== Pbx1 (Pre-B-cell leukemia transcription factor 1), Mus musculus ==

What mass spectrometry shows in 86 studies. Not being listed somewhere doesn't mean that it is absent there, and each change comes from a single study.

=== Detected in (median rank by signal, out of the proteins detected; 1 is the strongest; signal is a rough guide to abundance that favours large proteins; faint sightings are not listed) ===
  olfactory bulb; #1100 of 4800 (2 studies, 1000 to 1200)
  embryo head; #1600 of 7400 (1 study)
  inhibitory forebrain neurons; #1300 of 3800 (1 study)
  forebrain excitatory neurons; #1500 of 4700 (1 study)
  glomerular endothelial cells; #1400 of 4000 (1 study)
  hematopoietic stem cells; #1700 of 4900 (2 studies, 630 to 2800)
  embryonic cerebral cortex; #2100 of 6200 (2 studies, 1300 to 2900)
  preMegE bone marrow progenitors; #1800 of 4200 (1 study)
  somites; #2600 of 7500 (1 study)
  ovary; #2700 of 7900 (1 study)
  neocortex; #2200 of 5100 (1 study)
  cortical cultures; #2100 of 4200 (1 study)
  cardiac outflow tract; #2600 of 6200 (1 study)
  glomerulus; #2900 of 7400 (2 studies, 1200 to 4500)
  cortical thymic epithelial cells; #1800 of 2900 (1 study)
  anterior presomitic mesoderm; #3000 of 7500 (1 study)
  nucleus accumbens; #2600 of 5400 (1 study)
  cerebellum; #2900 of 6700 (2 studies, 2500 to 3300)
  GT1-7 cells; #2300 of 4200 (1 study)
  stomach; #3200 of 8000 (2 studies, 3200 to 3300)
  neural retina; #2600 of 5300 (1 study)
  submandibular gland; #2300 of 3900 (1 study)
  retinal progenitor cells; #2600 of 4700 (1 study)
  head; #2900 of 5800 (1 study)
  cortical cultures (Mus musculus with Human alphaherpesvirus 1); #2500 of 4100 (1 study)
  cortical neurons; #2900 of 5800 (4 studies, 1600 to 3100)
  C2C12 cells; #3400 of 7200 (1 study)
  sublingual gland; #2500 of 3900 (1 study)
  retina; #3300 of 6700 (4 studies, 2500 to 3800)
  mesangial cells; #2400 of 3500 (1 study)
  thoracic aorta; #3700 of 7900 (1 study)
  brain; #3600 of 7500 (7 studies, 2000 to 6300)
  cerebral cortex; #3000 of 5000 (2 studies, 1800 to 4200)
  kidney glomerulus; #4000 of 8800 (1 study)
  lung; #3800 of 8200 (6 studies, 1100 to 4900)
  posterior presomitic mesoderm; #3700 of 7400 (1 study)
  iKras PDAC cells; #3100 of 5100 (1 study)
  primary neurons; #4100 of 9200 (1 study)
  kidney; #3700 of 7100 (6 studies, 440 to 6600)
  hepatoma cells; #4200 of 8600 (1 study)
  small intestine; #3800 of 6900 (1 study)
  skeletal muscle; #4400 of 7500 (2 studies, 4300 to 4500)
  muscle stem cells; #3900 of 5800 (2 studies, 3100 to 4800)
  spinal cord stem cell cultures; #4600 of 7700 (1 study)
  hippocampus; #4400 of 7200 (4 studies, 3000 to 5300)
  astrocytes; #4400 of 6800 (2 studies, 3700 to 5000)
  striatum; #4700 of 7700 (2 studies, 3500 to 5900)
  embryonic fibroblasts; #4500 of 6900 (7 studies, 2500 to 5600)
  pancreatic cancer cells; #4700 of 7100 (1 study)
  neuroblastoma tumor; #5200 of 8200 (2 studies, 4100 to 6200)
  blood progenitor cells; #5200 of 8300 (1 study)
  fibroblasts; #5500 of 7900 (1 study)
  glomeruli; #6300 of 9700 (1 study)
  liver; #6900 of 11000 (1 study)

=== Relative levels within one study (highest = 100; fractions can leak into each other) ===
  glomerular endothelial cells 100, mesangial cells 26
  fractions of neural stem cells: nucleus 100, whole 55, cytosol 38
  somites 100, anterior presomitic mesoderm 77, posterior presomitic mesoderm 48
  olfactory bulb 100, frontal cortex 26, cerebellum 25, hippocampus 18, down to striatum 13

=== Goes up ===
  cytoplasmic fraction of bone marrow cells from INR leukemic mice co-cultured with bone marrow endothelial cells | Compound 27 Elovl1 inhibitor (5 days) vs vehicle | 3.2-fold (n=3)
  mouse embryonic stem cell-derived gastruloids | 120 h vs 0 h | quantified only in 120 h (n=3)
  mouse embryonic stem cell-derived gastruloids | 72 h vs 0 h | quantified only in 72 h (n=3)
  mouse embryonic stem cell-derived gastruloids | 96 h vs 0 h | quantified only in 96 h (n=3)
  kidney of male mice | methionine-deprived diet vs control diet, both after ischemia-reperfusion injury | 1.5-fold (n=3)

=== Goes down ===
  FACS-sorted blood progenitor cells from mice | GATA-2 -77 enhancer mutant vs wild type | 1.7-fold (n=3)
  membrane fraction of bone marrow cells from INR leukemic mice co-cultured with bone marrow endothelial cells | Compound 27 Elovl1 inhibitor (7 days) vs vehicle | quantified only in 7 d vehicle (n=3)
  brain of C57BL/6J mice | 4 weeks vs 1 week of age | 2.2-fold (n=9)
  mouse embryonic fibroblasts and early iPSC colonies during reprogramming with Yamanaka factors | day 3 vs day 0 of reprogramming, wild-type | 2.7-fold (n=3)
  mouse embryonic fibroblasts and early iPSC colonies during reprogramming with Yamanaka factors | day 3 vs day 0 of reprogramming, CYLD-deficient | 3.3-fold (n=3)
  immortalized mouse embryonic fibroblasts | Clpp knockout plus Lonp1 knockdown vs control | quantified only in control (n=3)
  mouse Hepa1-6 hepatoma cells | 6-AN/Cys@ZIF-8 (24 h) vs untreated | 1.8-fold (n=4)
  kidney of C57BL/6J mice | 4 weeks vs 1 week of age | 3.5-fold (n=10)
  whole lung of C57BL/6 mice | old (24 months) vs young (3 months) | quantified only in young (n=4)
  spleen of C57BL/6J mice | 4 weeks vs 1 week of age | 1.5-fold (n=10)
  subcutaneous white adipose tissue of male C57BL/6J mice | cold (5 °C) vs thermoneutral (30 °C), 3 weeks | 1.5-fold (n=5)

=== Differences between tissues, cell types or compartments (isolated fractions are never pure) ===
  Mus musculus | GFP-positive interneurons vs GFP-negative cells, both from sham mice | 4.2-fold higher (n=6)
  Mus musculus | GFP-positive interneurons vs GFP-negative cells, both sham | 4.7-fold higher (n=6)
  Mus musculus | mesangial cells vs endothelial cells | 3.3-fold lower (n=5)
  mouse neural stem cells | nucleus vs whole cell input | 1.8-fold higher (n=4)
  mouse neural stem cells | nucleus vs cytosol | 2.5-fold higher (n=4)
  Mus musculus | podocytes vs endothelial cells | quantified only in endothelial (n=5)
  Mus musculus | preCFU-E vs preMegE, both wild type | 6-fold lower (n=3)